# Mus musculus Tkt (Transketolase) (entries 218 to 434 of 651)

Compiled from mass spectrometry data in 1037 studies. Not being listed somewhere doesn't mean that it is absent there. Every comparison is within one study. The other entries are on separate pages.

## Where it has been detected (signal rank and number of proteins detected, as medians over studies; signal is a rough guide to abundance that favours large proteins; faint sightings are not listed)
- synovial fluid | rank 86 of 2000 (1 study)
- trachea | rank 70 of 1300 (1 study)
- bone marrow stromal cells | rank 56 of 800 (1 study)
- pluripotent stem cells | rank 170 of 7000 (1 study)
- aortic arch | rank 82 of 1700 (3 studies, 57 to 110)
- thalamus | rank 140 of 5200 (2 studies, 140 to 150)
- thoracic aorta | rank 130 of 4400 (2 studies, 87 to 180)
- Hoxb8-derived macrophages | rank 150 of 5100 (2 studies, 98 to 190)
- Th17 cells | rank 140 of 4600 (2 studies, 31 to 240)
- CLU177 cells | rank 130 of 4100 (1 study)
- NIH-3T3 cells | rank 130 of 4100 (10 studies, middle half 92 to 150)
- embryo | rank 150 of 5400 (2 studies, 77 to 230)
- lung adenocarcinoma cells | rank 160 of 5500 (1 study)
- granulosa cells | rank 120 of 3200 (1 study)
- seminal vesicle | rank 50 of 560 (1 study)
- small cell lung cancer cells | rank 160 of 5700 (1 study)
- prefrontal cortex | rank 160 of 5600 (4 studies, 110 to 170)
- pulmonary artery smooth muscle cells | rank 100 of 2200 (1 study)
- aorta | rank 110 of 2800 (6 studies, 83 to 350)
- skin | rank 110 of 2600 (4 studies, 62 to 130)
- bEnd.3 cells | rank 160 of 5300 (2 studies, 62 to 260)
- pancreatic cancer organoids | rank 160 of 5100 (1 study)
- saliva | rank 120 of 2700 (1 study)
- pancreas | rank 120 of 2700 (5 studies, 88 to 380)
- cerebral cortex | rank 150 of 4400 (16 studies, middle half 120 to 230)
- pancreatic epithelial cells | rank 170 of 5400 (1 study)
- hippocampal slice culture | rank 98 of 1800 (1 study)
- hypothalamus | rank 150 of 3900 (9 studies, middle half 93 to 200)
- intestinal epithelial cells | rank 200 of 7300 (1 study)
- circle of Willis | rank 150 of 4000 (1 study)
- testis | rank 170 of 4800 (10 studies, middle half 150 to 290)
- brain | rank 160 of 4400 (48 studies, middle half 120 to 210)
- B16 cells | rank 180 of 5600 (1 study)
- pancreatic islets | rank 180 of 5500 (7 studies, 81 to 330)
- CT26 cells | rank 120 of 2100 (1 study)
- forebrain excitatory neurons | rank 170 of 4700 (1 study)
- back skin | rank 160 of 3600 (1 study)
- glomeruli | rank 260 of 9700 (1 study)
- kidney tubules | rank 200 of 6100 (2 studies, 170 to 240)
- glomerulus | rank 170 of 4200 (5 studies, 82 to 400)
- pancreatic cancer cells | rank 220 of 7100 (1 study)
- cerebellum | rank 160 of 3400 (13 studies, middle half 120 to 230)
- mixed forebrain culture | rank 160 of 3300 (1 study)
- RIL-175 cells | rank 120 of 1900 (1 study)
- hippocampus | rank 170 of 4000 (50 studies, middle half 140 to 290)
- lacrimal gland | rank 100 of 1500 (1 study)
- colon (Mus musculus with Citrobacter rodentium) | rank 190 of 4700 (1 study)
- cortical thymic epithelial cells | rank 150 of 2900 (1 study)
- morula | rank 140 of 2400 (4 studies, 92 to 190)
- embryonic fibroblasts | rank 190 of 4800 (26 studies, middle half 150 to 240)
- 3T3-L1 adipocytes | rank 150 of 3000 (1 study)
- late 2-cell embryo | rank 200 of 5200 (2 studies, 170 to 230)
- 8-cell embryo | rank 120 of 1900 (4 studies, 110 to 170)
- medial forebrain bundle | rank 110 of 1500 (1 study)
- germinal vesicle oocytes | rank 170 of 3800 (2 studies, 140 to 210)
- Neuro-2a cells | rank 210 of 5200 (4 studies, 190 to 700)
- LLC cells | rank 210 of 5500 (1 study)
- late 1-cell embryo | rank 210 of 5200 (2 studies, 170 to 250)
- dentate gyrus | rank 180 of 3800 (2 studies, 160 to 200)
- striatum | rank 200 of 4700 (11 studies, middle half 120 to 290)
- MII oocytes | rank 180 of 3800 (4 studies, 130 to 250)
- full-grown oocytes | rank 170 of 3200 (2 studies, 140 to 190)
- intestinal dendritic cells | rank 71 of 580 (1 study)
- 1-cell embryo | rank 130 of 2000 (2 studies, 130 to 140)
- ventral mesencephalon | rank 120 of 1500 (1 study)
- prostate | rank 170 of 3100 (2 studies, 120 to 220)
- gastric epithelial cells | rank 200 of 4400 (1 study)
- cortex | rank 160 of 2500 (5 studies, 29 to 340)
- medial prefrontal cortex | rank 150 of 2400 (1 study)
- NCU10K cells | rank 190 of 3600 (1 study)
- metaphase II oocytes | rank 130 of 1600 (1 study)
- 4-cell embryo | rank 140 of 1700 (4 studies, 100 to 180)
- bronchoalveolar lavage fluid | rank 86 of 690 (4 studies, 82 to 120)
- motor cortex | rank 150 of 2100 (1 study)
- midbrain | rank 240 of 5100 (1 study)
- Hepa 1-6 cells | rank 260 of 6100 (2 studies, 200 to 330)
- J774A.1 cells (Mus musculus with Mycobacterium smegmatis) | rank 71 of 430 (1 study)
- J774A.1 macrophages | rank 34 of 98 (1 study)
- cardiac endothelial cells | rank 160 of 2100 (1 study)
- carotid artery | rank 60 of 300 (1 study)
- 2-cell embryo | rank 150 of 1800 (2 studies, 140 to 160)
- colon epithelium (Mus musculus with Citrobacter rodentium) | rank 280 of 6300 (1 study)
- TtT/GF cells | rank 160 of 2000 (1 study)
- MC3T3 cells | rank 79 of 480 (1 study)
- cone photoreceptors | rank 120 of 1100 (1 study)
- hepatocytes | rank 220 of 3600 (6 studies, 87 to 1000)
- nucleus accumbens | rank 150 of 1700 (4 studies, 130 to 170)
- C2C12 myoblasts | rank 150 of 1700 (1 study)
- frontal cortex | rank 250 of 4200 (3 studies, 150 to 400)
- oocytes and preimplantation embryos | rank 200 of 2600 (1 study)
- Paneth cells | rank 260 of 4600 (1 study)
- aortic root | rank 200 of 2400 (1 study)
- Paneth cells (Mus musculus with Salmonella enterica) | rank 270 of 4600 (1 study)
- oocytes | rank 180 of 2000 (9 studies, middle half 120 to 310)
- dentate gyrus granule cell layer | rank 250 of 3700 (1 study)
- sperm | rank 290 of 4200 (3 studies, 270 to 620)
- caudate putamen | rank 170 of 1500 (1 study)
- somatosensory cortex | rank 70 of 250 (1 study)
- middle cerebral artery | rank 150 of 1100 (1 study)
- cardiac outflow tract | rank 360 of 6200 (1 study)
- intestinal crypts | rank 280 of 3800 (2 studies, 43 to 520)
- urinary catheter (Mus musculus with Enterococcus faecalis) | rank 54 of 140 (1 study)
- feces (microbial community with Mus musculus) | rank 82 of 310 (3 studies, 58 to 120)
- reticulocytes | rank 210 of 2000 (1 study)
- lung endothelial cells | rank 140 of 900 (1 study)
- tendon | rank 260 of 3000 (2 studies, 230 to 300)
- hepatoma cells | rank 450 of 8600 (1 study)
- Purkinje cells | rank 250 of 2600 (1 study)
- hippocampal CA pyramidal cell layer | rank 300 of 3800 (1 study)
- muscle | rank 290 of 3500 (3 studies, 190 to 330)
- cecal submucosal edema | rank 240 of 2100 (1 study)
- rectus femoris muscle | rank 280 of 2700 (1 study)
- Pfa1 embryonic fibroblasts | rank 240 of 1900 (1 study)
- brain interstitial fluid | rank 130 of 510 (1 study)
- C2C12 cells | rank 450 of 6100 (2 studies, 270 to 640)
- primary hepatocytes | rank 420 of 4900 (2 studies, 120 to 720)
- activated CD4+ T cells | rank 410 of 4600 (2 studies, 68 to 750)
- liver-recruited macrophages | rank 410 of 4600 (1 study)
- diaphragm | rank 480 of 6100 (1 study)
- mammary xenograft tumor (Homo sapiens with Mus musculus) | rank 580 of 8100 (1 study)
- small mesenteric artery | rank 210 of 1100 (1 study)
- humerus | rank 100 of 240 (1 study)
- intestinal villus | rank 230 of 1000 (1 study)
- superior mesenteric artery | rank 370 of 2400 (1 study)
- spermatogonia | rank 580 of 5900 (2 studies, 140 to 1000)
- blood plasma (Mus musculus with Candida albicans) | rank 170 of 450 (1 study)
- primary myoblasts | rank 580 of 5000 (2 studies, 530 to 640)
- hippocampal graft (Homo sapiens with Mus musculus) | rank 740 of 7600 (1 study)
- right atrium | rank 640 of 5500 (2 studies, 310 to 970)
- left atrium | rank 670 of 5300 (2 studies, 380 to 950)
- flexor digitorum brevis muscle | rank 380 of 1700 (1 study)
- renal proximal tubule cells | rank 420 of 2000 (1 study)
- skeletal muscle endothelial cells | rank 270 of 810 (1 study)
- heart infarct border zone | rank 510 of 2900 (1 study)
- heart | rank 570 of 3500 (34 studies, middle half 390 to 1000)
- ascites | rank 370 of 1500 (2 studies, 340 to 400)
- periodontal ligament | rank 220 of 500 (1 study)
- cecal contents (microbial community with Mus musculus) | rank 420 of 1800 (1 study)
- muscle satellite cells | rank 520 of 2700 (1 study)
- skeletal muscle | rank 570 of 3200 (17 studies, middle half 440 to 790)
- KP-1 cells | rank 660 of 3600 (1 study)
- intestinal crypt (Paneth cell-enriched) | rank 350 of 1000 (1 study)
- soleus muscle | rank 660 of 3500 (8 studies, middle half 460 to 940)
- pancreatic beta cells | rank 590 of 2700 (2 studies, 310 to 870)
- blood serum | rank 330 of 840 (3 studies, 240 to 620)
- blood plasma | rank 350 of 840 (9 studies, middle half 240 to 380)
- heart left ventricle | rank 650 of 2900 (7 studies, 300 to 700)
- muscle-tendon junction | rank 720 of 3400 (1 study)
- cerebrospinal fluid | rank 580 of 1800 (5 studies, 290 to 1100)
- quadriceps muscle | rank 810 of 3100 (3 studies, 790 to 1100)
- cardiomyocytes | rank 920 of 3900 (2 studies, 890 to 940)
- left ventricle | rank 990 of 4600 (7 studies, 240 to 3300)
- triceps brachii muscle | rank 680 of 2000 (1 study)
- spermatocytes | rank 1300 of 7000 (1 study)
- MIN6 cells | rank 1200 of 5600 (2 studies, 620 to 1700)
- Renca cells | rank 500 of 920 (1 study)
- heart endothelial cells | rank 480 of 820 (1 study)
- muscle stem cells | rank 1300 of 5900 (2 studies, 190 to 2500)
- feces | rank 550 of 990 (1 study)
- C2C12 myotubes | rank 1100 of 3700 (4 studies, 260 to 2700)
- cerebral microvessels | rank 860 of 2300 (1 study)
- extensor digitorum longus muscle | rank 1100 of 3400 (2 studies, 660 to 1500)
- intestinal smooth muscle | rank 580 of 960 (1 study)
- skeletal muscle fibers | rank 820 of 1700 (2 studies, 790 to 850)
- gastrocnemius muscle | rank 1100 of 3100 (6 studies, 560 to 1700)
- right ventricle | rank 1500 of 4800 (4 studies, 520 to 3300)
- round spermatids | rank 1800 of 6100 (2 studies, 1400 to 2100)
- tibialis anterior muscle | rank 1100 of 1900 (4 studies, 520 to 1400)

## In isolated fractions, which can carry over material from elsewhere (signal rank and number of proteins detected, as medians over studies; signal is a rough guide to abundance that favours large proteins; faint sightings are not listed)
- bone marrow c-Kit+ cells, culture medium | rank 2 of 1000 (1 study)
- bone marrow, cytoplasm | rank 22 of 7300 (1 study)
- bone marrow-derived macrophages, culture medium | rank 11 of 1200 (1 study)
- bone marrow neutrophils, neutrophil extracellular traps | rank 22 of 4600 (1 study)
- mesothelial cells, cytosol | rank 25 of 4200 (1 study)
- hepatocytes, culture medium | rank 15 of 1400 (1 study)
- bone marrow neutrophils, neutrophil extracellular traps (Mus musculus with SFTS virus) | rank 29 of 4200 (1 study)
- brain and spinal cord, myelin | rank 33 of 4400 (1 study)
- small intestinal epithelial cells, cytosol | rank 39 of 4900 (1 study)
- pancreatic cancer cells, culture medium | rank 31 of 2800 (1 study)
- Renca cells, extracellular vesicles | rank 17 of 840 (1 study)
- cytotoxic T cells, culture medium | rank 20 of 1000 (1 study)
- retina outer nuclear layer, outer nuclear layer | rank 36 of 3200 (1 study)
- intestinal organoids, mitochondria | rank 34 of 2700 (1 study)
- gonadal white adipocytes, culture medium | rank 56 of 6900 (1 study)
- MH-S cells, extracellular vesicles | rank 47 of 4300 (1 study)
- small intestine, extracellular vesicles | rank 22 of 900 (1 study)
- cortical neuron neurites, neurites | rank 50 of 4500 (1 study)
- astrocytes, culture medium | rank 45 of 3400 (1 study)
- cortical cultures, culture medium (Mus musculus with Human alphaherpesvirus 1) | rank 41 of 2600 (1 study)
- 8661 pancreatic cancer cells, culture medium | rank 43 of 2600 (1 study)
- embryonic fibroblasts, cytoplasm | rank 38 of 2000 (1 study)
- pancreas, soluble fraction | rank 54 of 4000 (1 study)
- liver, post-nuclear supernatant | rank 54 of 3800 (1 study)
- embryonic stem cells, cytosol | rank 58 of 3300 (1 study)
- epiblast stem cells, chromatin | rank 64 of 4000 (1 study)
- cortical cultures, culture medium | rank 53 of 2500 (1 study)
- MC38 cells, culture medium | rank 45 of 1800 (1 study)
- early differentiated embryonic stem cells, chromatin | rank 71 of 4200 (1 study)
- SCLC cells, extracellular vesicles | rank 54 of 2300 (1 study)
- brain microvessels, microvascular fragments | rank 110 of 9100 (1 study)
- cortical neuron soma, soma | rank 90 of 5800 (1 study)
- iKras PDAC cells, OOPS organic phase | rank 63 of 2600 (1 study)
- mast cells, secretome | rank 23 of 340 (1 study)
- hippocampus, cytosol | rank 110 of 7800 (1 study)
- cerebral cortex, cytosol | rank 120 of 8200 (1 study)
- RAW264.7 cells, culture medium | rank 34 of 680 (1 study)
- retina, membranes | rank 87 of 4200 (1 study)
- lung, soluble fraction | rank 60 of 1900 (1 study)
- cortical neurons, axons | rank 50 of 1100 (1 study)
- embryonic fibroblasts, membranes | rank 91 of 3700 (1 study)
- hepatic stellate cells, cytosol | rank 85 of 3100 (1 study)
- pancreatic cancer cell lines, culture medium | rank 40 of 650 (1 study)
- cancer-associated fibroblasts, culture medium | rank 94 of 3400 (1 study)
- primary myoblasts, cytoplasm | rank 100 of 3800 (1 study)
- cortical neurons, membranes | rank 74 of 1900 (1 study)
- lens, membranes | rank 31 of 330 (1 study)
- 4T1 cells, extracellular vesicles | rank 57 of 1100 (1 study)
- spleen macrophages, culture medium | rank 30 of 280 (1 study)